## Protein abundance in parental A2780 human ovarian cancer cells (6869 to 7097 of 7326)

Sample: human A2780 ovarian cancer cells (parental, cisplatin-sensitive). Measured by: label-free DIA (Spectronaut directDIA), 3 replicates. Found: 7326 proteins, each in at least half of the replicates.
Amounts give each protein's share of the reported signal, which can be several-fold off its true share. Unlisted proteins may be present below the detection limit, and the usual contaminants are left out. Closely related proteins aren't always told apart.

| gene | protein name | abundance (ppm) | found in |
| --- | --- | --- | --- |
| ANKRD16 | Ankyrin repeat domain-containing protein 16 | 3.5 | 3/3 |
| KIAA0753 | Protein moonraker | 3.5 | 3/3 |
| RCBTB2 | RCC1 and BTB domain-containing protein 2 | 3.5 | 3/3 |
| ZBTB10 | Zinc finger and BTB domain-containing protein 10 | 3.4 | 3/3 |
| SPATA20 | Spermatogenesis-associated protein 20 | 3.4 | 3/3 |
| ZER1 | Protein zer-1 homolog | 3.4 | 3/3 |
| TEAD2 | Transcriptional enhancer factor TEF-4 | 3.4 | 3/3 |
| PTDSS2 | Phosphatidylserine synthase 2 | 3.4 | 3/3 |
| CEP68 | Centrosomal protein of 68 kDa | 3.4 | 3/3 |
| XPA | DNA repair protein complementing XP-A cells | 3.4 | 3/3 |
| SLC25A28 | Mitoferrin-2 | 3.4 | 2/3 |
| DGKZ | Diacylglycerol kinase zeta | 3.4 | 3/3 |
| ZSCAN21 | Zinc finger and SCAN domain-containing protein 21 | 3.4 | 3/3 |
| BRCA2 | Breast cancer type 2 susceptibility protein | 3.4 | 3/3 |
| CDH2 | Cadherin-2 | 3.4 | 3/3 |
| NPRL2 | GATOR1 complex protein NPRL2 | 3.4 | 3/3 |
| GPRIN1 | G protein-regulated inducer of neurite outgrowth 1 | 3.4 | 3/3 |
| SLC6A9 | Sodium- and chloride-dependent glycine transporter 1 | 3.4 | 3/3 |
| SP4 | Transcription factor Sp4 | 3.4 | 3/3 |
| CRAMP1 | Protein cramped-like | 3.4 | 3/3 |
| UBN2 | Ubinuclein-2 | 3.4 | 3/3 |
| PRADC1 | Protease-associated domain-containing protein 1 | 3.4 | 2/3 |
| TRAK1 | Trafficking kinesin-binding protein 1 | 3.4 | 2/3 |
| CEP164 | Centrosomal protein of 164 kDa | 3.4 | 3/3 |
| MAST3 | Microtubule-associated serine/threonine-protein kinase 3 | 3.4 | 3/3 |
| NFIB | Nuclear factor 1 B-type | 3.4 | 3/3 |
| HAPLN1 | Hyaluronan and proteoglycan link protein 1 | 3.4 | 3/3 |
| VCF1 | Protein VCF1 | 3.3 | 3/3 |
| SH3D19 | SH3 domain-containing protein 19 | 3.3 | 3/3 |
| TP53INP2 | Tumor protein p53-inducible nuclear protein 2 | 3.3 | 3/3 |
| LPIN2 | Phosphatidate phosphatase LPIN2 | 3.3 | 3/3 |
| ANGPTL2 | Angiopoietin-related protein 2 | 3.3 | 3/3 |
| TROAP | Tastin | 3.3 | 3/3 |
| PAPSS2 | Bifunctional 3'-phosphoadenosine 5'-phosphosulfate synthase 2 | 3.3 | 3/3 |
| MSL3 | MSL complex subunit 3 | 3.3 | 3/3 |
| PTPRG | Receptor-type tyrosine-protein phosphatase gamma | 3.3 | 3/3 |
| PSMB8 | Proteasome subunit beta type-8 | 3.3 | 3/3 |
| HIGD2A | HIG1 domain family member 2A, mitochondrial | 3.3 | 3/3 |
| RMND1 | Required for meiotic nuclear division protein 1 homolog | 3.3 | 3/3 |
| USP54 | Ubiquitin carboxyl-terminal hydrolase 54 | 3.3 | 3/3 |
| HECTD4 | Probable E3 ubiquitin-protein ligase HECTD4 | 3.3 | 3/3 |
| MICAL1 | [F-actin]-monooxygenase MICAL1 | 3.3 | 3/3 |
| CBY1 | Protein chibby homolog 1 | 3.3 | 3/3 |
| TPST1 | Protein-tyrosine sulfotransferase 1 | 3.3 | 3/3 |
| MKRN1 | E3 ubiquitin-protein ligase makorin-1 | 3.3 | 3/3 |
| H2AX | Histone H2AX | 3.2 | 2/3 |
| APEX2 | DNA-(apurinic or apyrimidinic site) endonuclease 2 | 3.2 | 2/3 |
| WDTC1 | WD and tetratricopeptide repeats protein 1 | 3.2 | 3/3 |
| AP5M1 | AP-5 complex subunit mu-1 | 3.2 | 3/3 |
| MYLK | Myosin light chain kinase, smooth muscle | 3.2 | 3/3 |
| FILIP1 | Filamin-A-interacting protein 1 | 3.2 | 2/3 |
| GPANK1 | G patch domain and ankyrin repeat-containing protein 1 | 3.2 | 3/3 |
| SNX14 | Sorting nexin-14 | 3.2 | 3/3 |
| GPC1 | Glypican-1 | 3.2 | 3/3 |
| ARHGAP32 | Rho GTPase-activating protein 32 | 3.2 | 3/3 |
| EGFR | Epidermal growth factor receptor | 3.2 | 2/3 |
| ZCCHC2 | Zinc finger CCHC domain-containing protein 2 | 3.2 | 3/3 |
| KIAA0232 | Uncharacterized protein KIAA0232 | 3.2 | 3/3 |
| KIRREL1 | Kin of IRRE-like protein 1 | 3.2 | 3/3 |
| COL10A1 | Collagen alpha-1(X) chain | 3.2 | 3/3 |
| KIAA1671 | Uncharacterized protein KIAA1671 | 3.2 | 3/3 |
| ALKBH8 | tRNA (carboxymethyluridine(34)-5-O)-methyltransferase ALKBH8 | 3.2 | 3/3 |
| VPS13B | Intermembrane lipid transfer protein VPS13B | 3.2 | 3/3 |
| EPS8 | Epidermal growth factor receptor kinase substrate 8 | 3.2 | 3/3 |
| IQCB1 | IQ calmodulin-binding motif-containing protein 1 | 3.2 | 3/3 |
| TMEM209 | Transmembrane protein 209 | 3.1 | 3/3 |
| ZNF302 | Zinc finger protein 302 | 3.1 | 3/3 |
| SLC2A13 | Proton myo-inositol cotransporter | 3.1 | 3/3 |
| GBA2 | Non-lysosomal glucosylceramidase | 3.1 | 3/3 |
| ASNSD1 | Asparagine synthetase domain-containing protein 1 | 3.1 | 2/3 |
| PLCD1 | 1-phosphatidylinositol 4,5-bisphosphate phosphodiesterase delta-1 | 3.1 | 3/3 |
| NDOR1 | NADPH-dependent diflavin oxidoreductase 1 | 3.1 | 3/3 |
| ARHGAP39 | Rho GTPase-activating protein 39 | 3.1 | 3/3 |
| TCIRG1 | V-type proton ATPase 116 kDa subunit a 3 | 3.1 | 3/3 |
| FAS | Tumor necrosis factor receptor superfamily member 6 | 3.1 | 3/3 |
| ESPL1 | Separin | 3.1 | 3/3 |
| PLEKHH3 | Pleckstrin homology domain-containing family H member 3 | 3.1 | 2/3 |
| SLC16A2 | Monocarboxylate transporter 8 | 3.1 | 3/3 |
| RWDD3 | RWD domain-containing protein 3 | 3 | 3/3 |
| POLR3GL | DNA-directed RNA polymerase III subunit RPC7-like | 3 | 3/3 |
| SMPD4 | Sphingomyelin phosphodiesterase 4 | 3 | 3/3 |
| IL17RA | Interleukin-17 receptor A | 3 | 3/3 |
| CNTROB | Centrobin | 3 | 2/3 |
| PLD2 | Phospholipase D2 | 3 | 3/3 |
| STIM1 | Stromal interaction molecule 1 | 3 | 3/3 |
| GUCY1A1 | Guanylate cyclase soluble subunit alpha-1 | 3 | 2/3 |
| ELMOD2 | ELMO domain-containing protein 2 | 3 | 3/3 |
| ZXDC | Zinc finger protein ZXDC | 3 | 3/3 |
| RYR3 | Ryanodine receptor 3 | 3 | 2/3 |
| ARHGAP11A | Rho GTPase-activating protein 11A | 3 | 3/3 |
| DNMT3B | DNA (cytosine-5)-methyltransferase 3B | 3 | 3/3 |
| RPS6KC1 | Ribosomal protein S6 kinase delta-1 | 3 | 3/3 |
| MERTK | Tyrosine-protein kinase Mer | 3 | 3/3 |
| HIVEP1 | Zinc finger protein 40 | 3 | 3/3 |
| MIIP | Migration and invasion-inhibitory protein | 3 | 3/3 |
| AHI1-DT | Putative uncharacterized protein encoded by LINC00271 | 3 | 2/3 |
| WDR24 | GATOR2 complex protein WDR24 | 3 | 3/3 |
| DIS3L | DIS3-like exonuclease 1 | 3 | 3/3 |
| MOB3A | MOB kinase activator 3A | 2.9 | 2/3 |
| TDRD7 | Tudor domain-containing protein 7 | 2.9 | 3/3 |
| B4GALT6 | Beta-1,4-galactosyltransferase 6 | 2.9 | 3/3 |
| SPTY2D1 | Protein SPT2 homolog | 2.9 | 3/3 |
| ZNF280D | Zinc finger protein 280D | 2.9 | 3/3 |
| PRIMPOL | DNA-directed primase/polymerase protein | 2.9 | 3/3 |
| FAM111A | Serine protease FAM111A | 2.9 | 3/3 |
| WIF1 | Wnt inhibitory factor 1 | 2.9 | 2/3 |
| FIG4 | Polyphosphoinositide phosphatase | 2.9 | 3/3 |
| GEN1 | Flap endonuclease GEN homolog 1 | 2.9 | 3/3 |
| NDRG2 | Protein NDRG2 | 2.9 | 3/3 |
| FAM83H | Protein FAM83H | 2.9 | 2/3 |
| ZNF623 | Zinc finger protein 623 | 2.9 | 3/3 |
| RHBDD3 | Rhomboid domain-containing protein 3 | 2.9 | 3/3 |
| PPP1R3D | Protein phosphatase 1 regulatory subunit 3D | 2.9 | 3/3 |
| PIANP | PILR alpha-associated neural protein | 2.9 | 2/3 |
| MISP3 | Uncharacterized protein MISP3 | 2.9 | 2/3 |
| PAFAH2 | Platelet-activating factor acetylhydrolase 2, cytoplasmic | 2.8 | 3/3 |
| CDHR2 | Cadherin-related family member 2 | 2.8 | 3/3 |
| IL13RA1 | Interleukin-13 receptor subunit alpha-1 | 2.8 | 3/3 |
| TRIM2 | Tripartite motif-containing protein 2 | 2.8 | 2/3 |
| TMEM161A | Transmembrane protein 161A | 2.8 | 3/3 |
| TTC7B | Tetratricopeptide repeat protein 7B | 2.8 | 3/3 |
| CENPN | Centromere protein N | 2.8 | 3/3 |
| ZKSCAN4 | Zinc finger protein with KRAB and SCAN domains 4 | 2.8 | 3/3 |
| ZNF131 | Zinc finger protein 131 | 2.8 | 3/3 |
| TMEM160 | Transmembrane protein 160 | 2.8 | 3/3 |
| C9orf72 | Guanine nucleotide exchange factor C9orf72 | 2.8 | 3/3 |
| TFPT | TCF3 fusion partner | 2.8 | 3/3 |
| ZHX3 | Zinc fingers and homeoboxes protein 3 | 2.8 | 3/3 |
| TBC1D12 | TBC1 domain family member 12 | 2.8 | 3/3 |
| SIMC1 | SUMO-interacting motif-containing protein 1 | 2.8 | 3/3 |
| TPBG | Trophoblast glycoprotein | 2.8 | 3/3 |
| ZSCAN26 | Zinc finger and SCAN domain-containing protein 26 | 2.8 | 3/3 |
| UVSSA | UV-stimulated scaffold protein A | 2.8 | 3/3 |
| GPBP1L1 | Vasculin-like protein 1 | 2.8 | 3/3 |
| IPMK | Inositol polyphosphate multikinase | 2.8 | 3/3 |
| ARL13B | ADP-ribosylation factor-like protein 13B | 2.8 | 3/3 |
| FAM153A | Protein FAM153A | 2.8 | 3/3 |
| CCNYL1 | Cyclin-Y-like protein 1 | 2.8 | 3/3 |
| SMIM1 | Small integral membrane protein 1 | 2.7 | 3/3 |
| ZFHX2 | Zinc finger homeobox protein 2 | 2.7 | 3/3 |
| MSMO1 | Methylsterol monooxygenase 1 | 2.7 | 3/3 |
| ANAPC11 | Anaphase-promoting complex subunit 11 | 2.7 | 3/3 |
| ATG4C | Cysteine protease ATG4C | 2.7 | 3/3 |
| LOXL2 | Lysyl oxidase homolog 2 | 2.7 | 3/3 |
| TK2 | Thymidine kinase 2, mitochondrial | 2.7 | 3/3 |
| DNMBP | Dynamin-binding protein | 2.7 | 3/3 |
| MAN2A2 | Alpha-mannosidase 2x | 2.7 | 3/3 |
| PKN3 | Serine/threonine-protein kinase N3 | 2.7 | 3/3 |
| RNF216 | E3 ubiquitin-protein ligase RNF216 | 2.7 | 3/3 |
| MMGT1 | ER membrane protein complex subunit 5 | 2.7 | 3/3 |
| CARMIL1 | F-actin-uncapping protein LRRC16A | 2.7 | 3/3 |
| MTBP | Mdm2-binding protein | 2.7 | 3/3 |
| DTD2 | D-aminoacyl-tRNA deacylase 2 | 2.7 | 3/3 |
| IFT57 | Intraflagellar transport protein 57 homolog | 2.7 | 3/3 |
| MEIOB | Meiosis-specific with OB domain-containing protein | 2.7 | 3/3 |
| CEP128 | Centrosomal protein of 128 kDa | 2.6 | 3/3 |
| ACSS1 | Acetyl-coenzyme A synthetase 2-like, mitochondrial | 2.6 | 2/3 |
| TNIP2 | TNFAIP3-interacting protein 2 | 2.6 | 3/3 |
| COBLL1 | Cordon-bleu protein-like 1 | 2.6 | 3/3 |
| SLC25A35 | Solute carrier family 25 member 35 | 2.6 | 3/3 |
| EFCAB7 | EF-hand calcium-binding domain-containing protein 7 | 2.6 | 3/3 |
| TNKS | Poly [ADP-ribose] polymerase tankyrase-1 | 2.6 | 3/3 |
| SLC12A9 | Solute carrier family 12 member 9 | 2.6 | 3/3 |
| MAP4K2 | Mitogen-activated protein kinase kinase kinase kinase 2 | 2.6 | 3/3 |
| TCTN3 | Tectonic-3 | 2.6 | 2/3 |
| ZNF135 | Zinc finger protein 135 | 2.6 | 3/3 |
| ZBTB14 | Zinc finger and BTB domain-containing protein 14 | 2.6 | 3/3 |
| GNAI1 | Guanine nucleotide-binding protein G(i) subunit alpha-1 | 2.6 | 2/3 |
| ZFP1 | Zinc finger protein 1 homolog | 2.6 | 3/3 |
| MYH15 | Myosin-15 | 2.6 | 2/3 |
| PLEKHA4 | Pleckstrin homology domain-containing family A member 4 | 2.6 | 3/3 |
| PIK3CD | Phosphatidylinositol 4,5-bisphosphate 3-kinase catalytic subunit delta isoform | 2.6 | 3/3 |
| RNF170 | E3 ubiquitin-protein ligase RNF170 | 2.6 | 3/3 |
| HELZ2 | 3'-5' exoribonuclease HELZ2 | 2.6 | 3/3 |
| ZRANB3 | DNA annealing helicase and endonuclease ZRANB3 | 2.6 | 3/3 |
| NSD1 | Histone-lysine N-methyltransferase, H3 lysine-36 specific | 2.5 | 3/3 |
| TWNK | Twinkle mtDNA helicase | 2.5 | 3/3 |
| LRRC8A | Volume-regulated anion channel subunit LRRC8A | 2.5 | 2/3 |
| FBXW9 | F-box/WD repeat-containing protein 9 | 2.5 | 2/3 |
| CDK19 | Cyclin-dependent kinase 19 | 2.5 | 2/3 |
| MUTYH | Adenine DNA glycosylase | 2.5 | 3/3 |
| ZNF581 | Zinc finger protein 581 | 2.5 | 3/3 |
| MTUS1 | Microtubule-associated tumor suppressor 1 | 2.5 | 3/3 |
| EXTL3 | Exostosin-like 3 | 2.5 | 2/3 |
| PLSCR3 | Phospholipid scramblase 3 | 2.5 | 2/3 |
| PHLPP1 | PH domain leucine-rich repeat-containing protein phosphatase 1 | 2.5 | 3/3 |
| CAMSAP3 | Calmodulin-regulated spectrin-associated protein 3 | 2.5 | 2/3 |
| SREBF1 | Sterol regulatory element-binding protein 1 | 2.5 | 3/3 |
| ADSS1 | Adenylosuccinate synthetase isozyme 1 | 2.5 | 3/3 |
| GPR180 | Integral membrane protein GPR180 | 2.5 | 3/3 |
| NTNG1 | Netrin-G1 | 2.5 | 3/3 |
| HINT3 | Adenosine 5'-monophosphoramidase HINT3 | 2.5 | 3/3 |
| CSTPP1 | Centriolar satellite-associated tubulin polyglutamylase complex regulator 1 | 2.4 | 2/3 |
| SMYD2 | N-lysine methyltransferase SMYD2 | 2.4 | 3/3 |
| ATAD5 | ATPase family AAA domain-containing protein 5 | 2.4 | 3/3 |
| GLI3 | Transcriptional activator GLI3 | 2.4 | 3/3 |
| ZNF664 | Zinc finger protein 664 | 2.4 | 3/3 |
| YY1AP1 | YY1-associated protein 1 | 2.4 | 3/3 |
| SWSAP1 | ATPase SWSAP1 | 2.4 | 2/3 |
| ZNF264 | Zinc finger protein 264 | 2.4 | 3/3 |
| SLC30A9 | Proton-coupled zinc antiporter SLC30A9, mitochondrial | 2.4 | 3/3 |
| JMJD7 | Bifunctional peptidase and (3S)-lysyl hydroxylase JMJD7 | 2.4 | 3/3 |
| ZDHHC12 | Palmitoyltransferase ZDHHC12 | 2.4 | 3/3 |
| PRNP | Major prion protein | 2.4 | 3/3 |
| ZNF195 | Zinc finger protein 195 | 2.3 | 3/3 |
| ZNF436 | Zinc finger protein 436 | 2.3 | 3/3 |
| TTC22 | Tetratricopeptide repeat protein 22 | 2.3 | 2/3 |
| KIAA1958 | Uncharacterized protein KIAA1958 | 2.3 | 3/3 |
| LRRTM4 | Leucine-rich repeat transmembrane neuronal protein 4 | 2.3 | 2/3 |
| APBA1 | Amyloid-beta A4 precursor protein-binding family A member 1 | 2.3 | 2/3 |
| ZNF672 | Zinc finger protein 672 | 2.3 | 3/3 |
| UMAD1 | UBAP1-MVB12-associated (UMA)-domain containing protein 1 | 2.3 | 3/3 |
| MECP2 | Methyl-CpG-binding protein 2 | 2.3 | 3/3 |
| SPAG1 | Sperm-associated antigen 1 | 2.3 | 3/3 |
| SHROOM3 | Protein Shroom3 | 2.3 | 3/3 |
| PTPN6 | Tyrosine-protein phosphatase non-receptor type 6 | 2.3 | 2/3 |
| ITGB5 | Integrin beta-5 | 2.3 | 3/3 |
| BLZF1 | Golgin-45 | 2.3 | 3/3 |
| FANCF | Fanconi anemia group F protein | 2.3 | 2/3 |
| CEP152 | Centrosomal protein of 152 kDa | 2.3 | 3/3 |
| TEX2 | Testis-expressed protein 2 | 2.3 | 3/3 |
| TBC1D2B | TBC1 domain family member 2B | 2.3 | 3/3 |
| FCHSD1 | F-BAR and double SH3 domains protein 1 | 2.3 | 3/3 |
| DTNB | Dystrobrevin beta | 2.3 | 3/3 |
| MLX | Max-like protein X | 2.3 | 3/3 |
| CAVIN1 | Caveolae-associated protein 1 | 2.2 | 3/3 |
| LRCH4 | Leucine-rich repeat and calponin homology domain-containing protein 4 | 2.2 | 3/3 |
| GALNT7 | N-acetylgalactosaminyltransferase 7 | 2.2 | 3/3 |
| ITFG1 | T-cell immunomodulatory protein | 2.2 | 3/3 |